Title: Protein content of untreated human SKOV3-IP1 ovarian cancer cells [1-420 of 6302]

SKOV3-IP1 is a derivative of the SKOV3 ovarian adenocarcinoma line that was selected by passage through the peritoneal cavity of mice. Untreated cells were lysed whole and their proteins quantified without labels.

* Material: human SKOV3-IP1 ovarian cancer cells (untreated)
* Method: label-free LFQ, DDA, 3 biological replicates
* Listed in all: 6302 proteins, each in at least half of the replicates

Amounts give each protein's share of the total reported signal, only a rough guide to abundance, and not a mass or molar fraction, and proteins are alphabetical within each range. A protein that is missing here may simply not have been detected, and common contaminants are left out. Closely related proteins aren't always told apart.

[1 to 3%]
* ACTG1 – Actin, cytoplasmic 2
* AHNAK – Neuroblast differentiation-associated protein AHNAK
* FLNA – Filamin-A
* MYH9 – Myosin-9
* VIM – Vimentin

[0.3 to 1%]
* ACTN4 – Alpha-actinin-4
* ALDOA – Fructose-bisphosphate aldolase A
* ANXA1 – Annexin A1
* ANXA2/ANXA2P2 – Annexin A2
* CLTC – Clathrin heavy chain 1
* DYNC1H1 – Cytoplasmic dynein 1 heavy chain 1
* EEF1A1/EEF1A1P5 – Elongation factor 1-alpha 1
* EEF2 – Elongation factor 2
* ENO1 – Alpha-enolase
* EZR – Ezrin
* FLNB – Filamin-B
* GAPDH – Glyceraldehyde-3-phosphate dehydrogenase
* H1-2 – Histone H1.2
* H2BC4/H2BC9/H2BC12/… – Histone H2B type 1-C/E/F/G/I
* H3C15 – Histone H3.2
* H4C1 – Histone H4
* HSP90AA1 – Heat shock protein HSP 90-alpha
* HSP90AB1 – Heat shock protein HSP 90-beta
* HSP90B1 – Endoplasmin
* HSPA5 – Endoplasmic reticulum chaperone BiP
* HSPA8 – Heat shock cognate 71 kDa protein
* HSPA9 – Stress-70 protein, mitochondrial
* HSPD1 – 60 kDa heat shock protein, mitochondrial
* KRT19 – Keratin, type I cytoskeletal 19
* KRT8 – Keratin, type II cytoskeletal 8
* LDHA – L-lactate dehydrogenase A chain
* LMNA – Prelamin-A/C
* NME2/NME2P1 – Nucleoside diphosphate kinase B
* NPM1 – Nucleophosmin
* P4HB – Protein disulfide-isomerase
* PGK1 – Phosphoglycerate kinase 1
* PKM – Pyruvate kinase PKM
* PLEC – Plectin
* PRDX1 – Peroxiredoxin-1
* S100A6 – Protein S100-A6
* TKT – Transketolase
* TLN1 – Talin-1
* TUBA1B – Tubulin alpha-1B chain
* TUBB4B – Tubulin beta-4B chain
* VCL – Vinculin
* YWHAZ – 14-3-3 protein zeta/delta

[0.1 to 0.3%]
* ACLY – ATP-citrate synthase
* ACTN1 – Alpha-actinin-1
* AHCY – Adenosylhomocysteinase
* AHNAK2 – Protein AHNAK2
* AKR1B1 – Aldo-keto reductase family 1 member B1
* ANXA4 – Annexin A4
* ANXA5 – Annexin A5
* ATP1A1 – Sodium/potassium-transporting ATPase subunit alpha-1
* ATP5F1A – ATP synthase F(1) complex subunit alpha, mitochondrial
* ATP5F1B – ATP synthase F(1) complex subunit beta, mitochondrial
* CALM1 – Calmodulin
* CALR – Calreticulin
* CAP1 – Adenylyl cyclase-associated protein 1
* CCT2 – T-complex protein 1 subunit beta
* CCT3 – T-complex protein 1 subunit gamma
* CCT4 – T-complex protein 1 subunit delta
* CCT5 – T-complex protein 1 subunit epsilon
* CCT6A – T-complex protein 1 subunit zeta
* CCT7 – T-complex protein 1 subunit eta
* CCT8 – T-complex protein 1 subunit theta
* CFL1 – Cofilin-1
* CSE1L – Exportin-2
* CSTB – Cystatin-B
* DDX3X/DDX3Y – ATP-dependent RNA helicase DDX3X
* DDX5 – Probable ATP-dependent RNA helicase DDX5
* DHX9 – ATP-dependent RNA helicase A
* DNM1L – Dynamin-1-like protein
* DPYSL5 – Dihydropyrimidinase-related protein 5
* DSP – Desmoplakin
* EEF1D – Elongation factor 1-delta
* EEF1G – Elongation factor 1-gamma
* EIF4A1 – Eukaryotic initiation factor 4A-I
* FASN – Fatty acid synthase
* G6PD – Glucose-6-phosphate 1-dehydrogenase
* GANAB – Neutral alpha-glucosidase AB
* GCN1 – Stalled ribosome sensor GCN1
* GDI2 – Rab GDP dissociation inhibitor beta
* GPI – Glucose-6-phosphate isomerase
* GSTP1 – Glutathione S-transferase P
* H2AC18/H2AC20 – Histone H2A type 2-A
* H2AX – Histone H2AX
* HMGB1/HMGB1P1 – High mobility group protein B1
* HNRNPA1 – Heterogeneous nuclear ribonucleoprotein A1
* HNRNPA2B1 – Heterogeneous nuclear ribonucleoproteins A2/B1
* HNRNPC – Heterogeneous nuclear ribonucleoproteins C1/C2
* HNRNPH1 – Heterogeneous nuclear ribonucleoprotein H
* HNRNPK – Heterogeneous nuclear ribonucleoprotein K
* HNRNPL – Heterogeneous nuclear ribonucleoprotein L
* HNRNPM – Heterogeneous nuclear ribonucleoprotein M
* HNRNPU – Heterogeneous nuclear ribonucleoprotein U
* HSPA1B/HSPA1A – Heat shock 70 kDa protein 1B
* HSPA4 – Heat shock 70 kDa protein 4
* ILF3 – Interleukin enhancer-binding factor 3
* IQGAP1 – Ras GTPase-activating-like protein IQGAP1
* ITGB1 – Integrin beta-1
* KPNB1 – Importin subunit beta-1
* KRT18 – Keratin, type I cytoskeletal 18
* KRT7 – Keratin, type II cytoskeletal 7
* KTN1 – Kinectin
* LASP1 – LIM and SH3 domain protein 1
* LDHB – L-lactate dehydrogenase B chain
* LGALS1 – Galectin-1
* LMNB1 – Lamin-B1
* LRPPRC – Leucine-rich PPR motif-containing protein, mitochondrial
* MATR3 – Matrin-3
* MSN – Moesin
* MTHFD1 – C-1-tetrahydrofolate synthase, cytoplasmic
* MVP – Major vault protein
* MYL6 – Myosin light polypeptide 6
* NCL – Nucleolin
* NONO – Non-POU domain-containing octamer-binding protein
* NUDC – Nuclear migration protein nudC
* PABPC1 – Polyadenylate-binding protein 1
* PARK7 – Parkinson disease protein 7
* PARP1 – Poly [ADP-ribose] polymerase 1
* PDIA3 – Protein disulfide-isomerase A3
* PDIA4 – Protein disulfide-isomerase A4
* PFKP – ATP-dependent 6-phosphofructokinase, platelet type
* PFN1 – Profilin-1
* PGAM1 – Phosphoglycerate mutase 1
* PPIA – Peptidyl-prolyl cis-trans isomerase A
* PPIB – Peptidyl-prolyl cis-trans isomerase B
* PPP2R1A – Serine/threonine-protein phosphatase 2A 65 kDa regulatory subunit A alpha isoform
* PRDX6 – Peroxiredoxin-6
* PRKDC – DNA-dependent protein kinase catalytic subunit
* PTBP1 – Polypyrimidine tract-binding protein 1
* RACK1 – Small ribosomal subunit protein RACK1
* RAN – GTP-binding nuclear protein Ran
* RPL3 – Large ribosomal subunit protein uL3
* RPL4 – Large ribosomal subunit protein uL4
* RPL5 – Large ribosomal subunit protein uL18
* RPL6 – Large ribosomal subunit protein eL6
* RPL7 – Large ribosomal subunit protein uL30
* RPL7A – Large ribosomal subunit protein eL8
* RPL8 – Large ribosomal subunit protein uL2
* RPLP0/RPLP0P6 – Large ribosomal subunit protein uL10
* RPLP2 – Large ribosomal subunit protein P2
* RPS11 – Small ribosomal subunit protein uS17
* RPS14 – Small ribosomal subunit protein uS11
* RPS16 – Small ribosomal subunit protein uS9
* RPS18 – Small ribosomal subunit protein uS13
* RPS19 – Small ribosomal subunit protein eS19
* RPS2 – Small ribosomal subunit protein uS5
* RPS27A – Ubiquitin-ribosomal protein eS31 fusion protein
* RPS3 – Small ribosomal subunit protein uS3
* RPS3A – Small ribosomal subunit protein eS1
* RPS4X – Small ribosomal subunit protein eS4, X isoform
* RPS8 – Small ribosomal subunit protein eS8
* RPS9 – Small ribosomal subunit protein uS4
* RPSA – Small ribosomal subunit protein uS2
* S100A11 – Protein S100-A11
* S100A4 – Protein S100-A4
* SFN – 14-3-3 protein sigma
* SFPQ – Splicing factor, proline- and glutamine-rich
* SLC25A3 – Solute carrier family 25 member 3
* SLC25A6 – ADP/ATP translocase 3
* SLC3A2 – Amino acid transporter heavy chain SLC3A2
* SPTAN1 – Spectrin alpha chain, non-erythrocytic 1
* SPTBN1 – Spectrin beta chain, non-erythrocytic 1
* STIP1 – Stress-induced-phosphoprotein 1
* TAGLN2 – Transgelin-2
* TALDO1 – Transaldolase
* TCP1 – T-complex protein 1 subunit alpha
* TPI1 – Triosephosphate isomerase
* TPM3 – Tropomyosin alpha-3 chain
* TRIM28 – Transcription intermediary factor 1-beta
* TUBB – Tubulin beta chain
* TUFM – Elongation factor Tu, mitochondrial
* TXN – Thioredoxin
* UBA1 – Ubiquitin-like modifier-activating enzyme 1
* VCP – Transitional endoplasmic reticulum ATPase
* VDAC1 – Non-selective voltage-gated ion channel VDAC1
* VDAC2 – Non-selective voltage-gated ion channel VDAC2
* XRCC5 – X-ray repair cross-complementing protein 5
* XRCC6 – X-ray repair cross-complementing protein 6
* YWHAB – 14-3-3 protein beta/alpha
* YWHAE – 14-3-3 protein epsilon

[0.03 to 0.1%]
* AARS1 – Alanine--tRNA ligase, cytoplasmic
* ACO2 – Aconitate hydratase, mitochondrial
* ACTC1/ACTG2/ACTA2/… – Actin, alpha cardiac muscle 1
* ACTR2 – Actin-related protein 2
* ADH5 – Alcohol dehydrogenase class-3
* AKR1C3 – Aldo-keto reductase family 1 member C3
* ALDH18A1 – Delta-1-pyrroline-5-carboxylate synthase
* ANXA3 – Annexin A3
* AP2B1 – AP-2 complex subunit beta
* ARF1/ARF3 – ADP-ribosylation factor 1
* ARHGDIA – Rho GDP-dissociation inhibitor 1
* ARPC2 – Actin-related protein 2/3 complex subunit 2
* ATIC – Bifunctional purine biosynthesis protein ATIC
* ATL3 – Atlastin-3
* ATP2A2 – Sarcoplasmic/endoplasmic reticulum calcium ATPase 2
* ATP5PO – ATP synthase peripheral stalk subunit OSCP, mitochondrial
* BZW1 – eIF5-mimic protein 2
* CACYBP – Calcyclin-binding protein
* CAD – Multifunctional protein CAD
* CAND1 – Cullin-associated NEDD8-dissociated protein 1
* CANX – Calnexin
* CAPG – Macrophage-capping protein
* CAPRIN1 – Caprin-1
* CAPZA1 – F-actin-capping protein subunit alpha-1
* CAPZB – F-actin-capping protein subunit beta
* CAVIN1 – Caveolae-associated protein 1
* CBR1 – Carbonyl reductase [NADPH] 1
* CDC37 – Hsp90 co-chaperone Cdc37
* CDK1 – Cyclin-dependent kinase 1
* CKAP4 – Cytoskeleton-associated protein 4
* CLIC1 – Chloride intracellular channel protein 1
* CLIC4 – Chloride intracellular channel protein 4
* CNN3 – Calponin-3
* COPA – Coatomer subunit alpha
* COPB1 – Coatomer subunit beta
* COPG1 – Coatomer subunit gamma-1
* CORO1C – Coronin-1C
* COTL1 – Coactosin-like protein
* CS – Citrate synthase, mitochondrial
* CSDE1 – Cold shock domain-containing protein E1
* CTSD – Cathepsin D
* CTTN – Src substrate cortactin
* DARS1 – Aspartate--tRNA ligase, cytoplasmic
* DDB1 – DNA damage-binding protein 1
* DDX1 – ATP-dependent RNA helicase DDX1
* DDX17 – Probable ATP-dependent RNA helicase DDX17
* DDX21 – Nucleolar RNA helicase 2
* DDX39B – Spliceosome RNA helicase DDX39B
* DNM2 – Dynamin-2
* ECHS1 – Enoyl-CoA hydratase, mitochondrial
* EEF1B2 – Elongation factor 1-beta
* EFTUD2 – 116 kDa U5 small nuclear ribonucleoprotein component
* EIF2S1 – Eukaryotic translation initiation factor 2 subunit 1
* EIF2S3/EIF2S3B – Eukaryotic translation initiation factor 2 subunit 3
* EIF3A – Eukaryotic translation initiation factor 3 subunit A
* EIF3L – Eukaryotic translation initiation factor 3 subunit L
* EIF4A3 – Eukaryotic initiation factor 4A-III
* EIF4B – Eukaryotic translation initiation factor 4B
* EIF4G1 – Eukaryotic translation initiation factor 4 gamma 1
* EIF4H – Eukaryotic translation initiation factor 4H
* EIF5A/EIF5AL1 – Eukaryotic translation initiation factor 5A-1
* ELAVL1 – ELAV-like protein 1
* EPB41L2 – Band 4.1-like protein 2
* EPRS1 – Bifunctional glutamate/proline--tRNA ligase
* EPS8L2 – Epidermal growth factor receptor kinase substrate 8-like protein 2
* ERBB2 – Receptor tyrosine-protein kinase erbB-2
* ERP29 – Endoplasmic reticulum resident protein 29
* ETF1 – Eukaryotic peptide chain release factor subunit 1
* FABP3 – Fatty acid-binding protein, heart
* FH – Fumarate hydratase, mitochondrial
* G3BP1 – Ras GTPase-activating protein-binding protein 1
* GLRX3 – Glutaredoxin-3
* GLS – Glutaminase kidney isoform, mitochondrial
* GMPS – GMP synthase [glutamine-hydrolyzing]
* GOT2 – Aspartate aminotransferase, mitochondrial
* GSPT1 – Eukaryotic peptide chain release factor GTP-binding subunit ERF3A
* GSR – Glutathione reductase, mitochondrial
* GSTO1 – Glutathione S-transferase omega-1
* H1-5 – Histone H1.5
* H3-7 – Histone H3-7
* HADHA – Trifunctional enzyme subunit alpha, mitochondrial
* HDLBP – Vigilin
* HNRNPA0 – Heterogeneous nuclear ribonucleoprotein A0
* HNRNPA3 – Heterogeneous nuclear ribonucleoprotein A3
* HNRNPD – Heterogeneous nuclear ribonucleoprotein D0
* HNRNPF – Heterogeneous nuclear ribonucleoprotein F
* HNRNPR – Heterogeneous nuclear ribonucleoprotein R
* HSPA6/HSPA7 – Heat shock 70 kDa protein 6
* HSPE1 – 10 kDa heat shock protein, mitochondrial
* HSPE1-MOB4 – 10 kDa heat shock protein, mitochondrial
* HSPH1 – Heat shock protein 105 kDa
* HUWE1 – E3 ubiquitin-protein ligase HUWE1
* ILF2 – Interleukin enhancer-binding factor 2
* IMMT – MICOS complex subunit MIC60
* IPO5 – Importin-5
* ITGA3 – Integrin alpha-3
* KARS1 – Lysine--tRNA ligase
* KHDRBS1 – KH domain-containing, RNA-binding, signal transduction-associated protein 1
* KHSRP – Far upstream element-binding protein 2
* KIF5B – Kinesin-1 heavy chain
* KPNA2 – Importin subunit alpha-1
* LIMA1 – LIM domain and actin-binding protein 1
* LMNB2
* LRRC59 – Leucine-rich repeat-containing protein 59
* LTA4H – Leukotriene A-4 hydrolase
* MACROH2A1 – Core histone macro-H2A.1
* MAP4 – Microtubule-associated protein 4
* MAPRE1 – Microtubule-associated protein RP/EB family member 1
* MDH1 – Malate dehydrogenase, cytoplasmic
* MDH2 – Malate dehydrogenase, mitochondrial
* MYL12B – Myosin regulatory light chain 12B
* MYOF – Myoferlin
* NAP1L1 – Nucleosome assembly protein 1-like 1
* NARS1 – Asparagine--tRNA ligase, cytoplasmic
* NPEPPS – Puromycin-sensitive aminopeptidase
* NUTF2 – Nuclear transport factor 2
* OLA1 – Obg-like ATPase 1
* PA2G4 – Proliferation-associated protein 2G4
* PAICS – Bifunctional phosphoribosylaminoimidazole carboxylase/phosphoribosylaminoimidazole succinocarboxamide synthetase
* PAK2 – Serine/threonine-protein kinase PAK 2
* PCBP1 – Poly(rC)-binding protein 1
* PCBP2 – Poly(rC)-binding protein 2
* PCNA – Proliferating cell nuclear antigen
* PDCD6IP – Programmed cell death 6-interacting protein
* PDIA6 – Protein disulfide-isomerase A6
* PDXK – Pyridoxal kinase
* PEBP1 – Phosphatidylethanolamine-binding protein 1
* PGD – 6-phosphogluconate dehydrogenase, decarboxylating
* PHB1 – Prohibitin 1
* PLIN3 – Perilipin-3
* PLS3 – Plastin-3
* PPA1 – Inorganic pyrophosphatase
* PRDX2 – Peroxiredoxin-2
* PRDX3 – Thioredoxin-dependent peroxide reductase, mitochondrial
* PRKCSH – Glucosidase 2 subunit beta
* PRMT1 – Protein arginine N-methyltransferase 1
* PRPF8 – Pre-mRNA-processing-splicing factor 8
* PSAP – Prosaposin
* PSMA1 – Proteasome subunit alpha type-1
* PSMA5 – Proteasome subunit alpha type-5
* PSMA6 – Proteasome subunit alpha type-6
* PSMA7 – Proteasome subunit alpha type-7
* PSMB5 – Proteasome subunit beta type-5
* PSMC1 – 26S proteasome regulatory subunit 4
* PSMC2 – 26S proteasome regulatory subunit 7
* PSMC3 – 26S proteasome regulatory subunit 6A
* PSMC4 – 26S proteasome regulatory subunit 6B
* PSMC5 – 26S proteasome regulatory subunit 8
* PSMD1 – 26S proteasome non-ATPase regulatory subunit 1
* PSMD11 – 26S proteasome non-ATPase regulatory subunit 11
* PSMD13 – 26S proteasome non-ATPase regulatory subunit 13
* PSMD2 – 26S proteasome non-ATPase regulatory subunit 2
* PSMD3 – 26S proteasome non-ATPase regulatory subunit 3
* PSMD6 – 26S proteasome non-ATPase regulatory subunit 6
* PSME1 – Proteasome activator complex subunit 1
* PTMA – Prothymosin alpha
* PYGB – Glycogen phosphorylase, brain form
* PYGL – Glycogen phosphorylase, liver form
* RAB11B/RAB11A – Ras-related protein Rab-11B
* RAB1B – Ras-related protein Rab-1B
* RANBP1 – Ran-specific GTPase-activating protein
* RARS1 – Arginine--tRNA ligase, cytoplasmic
* RBMX – RNA-binding motif protein, X chromosome
* RPL10A – Large ribosomal subunit protein uL1
* RPL11 – Large ribosomal subunit protein uL5
* RPL12 – Large ribosomal subunit protein uL11
* RPL13 – Large ribosomal subunit protein eL13
* RPL13A – Large ribosomal subunit protein uL13
* RPL14 – Large ribosomal subunit protein eL14
* RPL15 – Large ribosomal subunit protein eL15
* RPL17 – Large ribosomal subunit protein uL22
* RPL18 – Large ribosomal subunit protein eL18
* RPL18A – Large ribosomal subunit protein eL20
* RPL19 – Large ribosomal subunit protein eL19
* RPL21 – Large ribosomal subunit protein eL21
* RPL23 – Large ribosomal subunit protein uL14
* RPL23A – Large ribosomal subunit protein uL23
* RPL26 – Large ribosomal subunit protein uL24
* RPL27 – Large ribosomal subunit protein eL27
* RPL27A – Large ribosomal subunit protein uL15
* RPL28 – Large ribosomal subunit protein eL28
* RPL29 – Large ribosomal subunit protein eL29
* RPL31 – Large ribosomal subunit protein eL31
* RPL32 – Large ribosomal subunit protein eL32
* RPL35 – Large ribosomal subunit protein uL29
* RPN1 – Dolichyl-diphosphooligosaccharide--protein glycosyltransferase subunit 1
* RPN2 – Dolichyl-diphosphooligosaccharide--protein glycosyltransferase subunit 2
* RPS12 – Small ribosomal subunit protein eS12
* RPS13 – Small ribosomal subunit protein uS15
* RPS20 – Small ribosomal subunit protein uS10
* RPS25 – Small ribosomal subunit protein eS25
* RPS5 – Small ribosomal subunit protein uS7
* RPS6 – Small ribosomal subunit protein eS6
* RPS7 – Small ribosomal subunit protein eS7
* RRBP1 – Ribosome-binding protein 1
* RTCB – RNA-splicing ligase RtcB homolog
* RUVBL1 – RuvB-like 1
* RUVBL2 – RuvB-like 2
* S100A10 – Protein S100-A10
* S100A13 – Protein S100-A13
* SEPTIN9 – Septin-9
* SERBP1 – SERPINE1 mRNA-binding protein 1
* SET – Protein SET
* SF3A1 – Splicing factor 3A subunit 1
* SF3B1 – Splicing factor 3B subunit 1
* SF3B2 – Splicing factor 3B subunit 2
* SF3B3 – Splicing factor 3B subunit 3
* SMC2 – Structural maintenance of chromosomes protein 2
* SNRNP200 – U5 small nuclear ribonucleoprotein 200 kDa helicase
* SRSF2 – Serine/arginine-rich splicing factor 2
* SSB – Lupus La protein
* ST13/ST13P5 – Hsc70-interacting protein
* STOML2 – Stomatin-like protein 2, mitochondrial
* SUMO2 – Small ubiquitin-related modifier 2
* SUPT16H – FACT complex subunit SPT16
* SYNCRIP – Heterogeneous nuclear ribonucleoprotein Q
* TAF15 – TATA-binding protein-associated factor 2N
* TAGLN – Transgelin
* TFRC – Transferrin receptor protein 1
* TGM2 – Protein-glutamine gamma-glutamyltransferase 2
* TMPO – Lamina-associated polypeptide 2, isoform alpha
* TMSB10 – Thymosin beta-10
* TMSB4X – Thymosin beta-4
* TPM4 – Tropomyosin alpha-4 chain
* TPR – Nucleoprotein TPR
* TPT1 – Translationally-controlled tumor protein
* TXNDC5 – Thioredoxin domain-containing protein 5
* TXNRD1 – Thioredoxin reductase 1, cytoplasmic
* UBE2V1 – Ubiquitin-conjugating enzyme E2 variant 1
* USP14 – Ubiquitin carboxyl-terminal hydrolase 14
* VARS1 – Valine--tRNA ligase
* WDR1 – WD repeat-containing protein 1
* XPO1 – Exportin-1
* YBX1 – Y-box-binding protein 1
* YWHAG – 14-3-3 protein gamma
* YWHAH – 14-3-3 protein eta
* YWHAQ – 14-3-3 protein theta

The large scaffold protein AHNAK, cytoplasmic actin, filamin A and vimentin lead the list, followed by glycolytic enzymes such as enolase, pyruvate kinase and lactate dehydrogenase A. Keratins 8 and 19 mark the line as epithelial, while its high vimentin points to a partly mesenchymal character.